Rattus norvegicus Galc – Galactocerebrosidase [G3V6H1]

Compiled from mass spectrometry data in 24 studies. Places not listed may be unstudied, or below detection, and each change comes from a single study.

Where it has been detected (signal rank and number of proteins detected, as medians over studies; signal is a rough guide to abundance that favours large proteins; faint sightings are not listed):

- PC12 cells [no. 740 of 3900 (1 study)]
- trigeminal ganglion [no. 1300 of 4800 (1 study)]
- oligodendrocyte precursor cells [no. 1300 of 3400 (1 study)]
- spinal cord [no. 2000 of 6700 (2 studies, 1500 to 2500)]
- urine [no. 1200 of 1900 (1 study)]
- frontal cortex [no. 2600 of 6700 (1 study)]
- kidney [no. 2700 of 7300 (3 studies, 2000 to 3700)]
- ovary [no. 1600 of 2300 (1 study)]
- bone marrow mesenchymal stromal cells [no. 3200 of 7300 (1 study)]
- hippocampus [no. 3500 of 8500 (2 studies, 3400 to 3700)]
- Sertoli cells [no. 2600 of 4400 (1 study)]
- kidney tubules [no. 3000 of 5900 (1 study)]
- neurointermediate lobe of pituitary [no. 3500 of 7400 (2 studies, 3100 to 3900)]
- glomerulus [no. 3300 of 6200 (1 study)]
- lung [no. 3200 of 5100 (1 study)]
- testis [no. 3400 of 5600 (1 study)]
- NR8383 cells [no. 3600 of 6000 (1 study)]
- cultured neuronal cells [no. 3800 of 6300 (1 study)]
- INS-1E cells [no. 6600 of 10000 (1 study)]

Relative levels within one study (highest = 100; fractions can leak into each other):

- fractions of INS-1E cells: nucleus 100, membranes 22, whole 17, cytoplasm 8

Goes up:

- membrane-enriched fraction of rat L6 myoblast cell line differentiated into myotubes | 3 days of differentiation vs undifferentiated myoblasts | 2x (n=3)
- membrane-enriched fraction of rat L6 myoblast cell line differentiated into myotubes | 7-day myotubes vs undifferentiated myoblasts | 2x (n=3)

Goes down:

- angiotumoroids of primary rat breast tumor cells co-cultured with adipose-derived microvascular fragments in low-attachment culture vs spheroids of rat adipose-derived microvascular fragments grown in low-attachment culture | angiotumoroid (tumor cells plus microvascular fragments) vs microvascular fragment spheroid | 2.7x (n=4)
- rat INS-1E insulinoma cells | thapsigargin 200 nM (24 h) vs untreated | 1.4x (n=2)

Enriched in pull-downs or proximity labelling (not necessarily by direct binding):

- streptavidin pull-downs of pacSph-labelled sphingolipid-protein complexes from Sgpl1-knockout rat Ins1E cells | UV crosslinking vs no UV, after pacSph labelling | 5.7x (n=4, technical repeats)

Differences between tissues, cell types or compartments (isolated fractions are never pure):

- Rattus norvegicus INS-1E cells | nucleus vs total lysate | 5.6x higher (n=3)
- Rattus norvegicus | lung vs kidney | 1.5x lower (n=4)